Title: Bos taurus N-acetylated alpha-linked acidic dipeptidase 2 (NAALAD2)

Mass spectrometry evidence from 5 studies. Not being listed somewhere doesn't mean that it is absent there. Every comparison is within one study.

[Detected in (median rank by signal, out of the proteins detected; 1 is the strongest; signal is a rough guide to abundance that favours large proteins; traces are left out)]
  kidney  rank 1200 of 5200 (1 study)
  blastocyst  rank 790 of 2200 (2 studies, 630 to 950)
  arcuate nucleus  rank 2700 of 4300 (1 study)

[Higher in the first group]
  blastocyst vs 8-12 cell stage [pools of 4 in vivo-developed embryos from Holstein donor cows]: quantified only in blastocyst (n=4)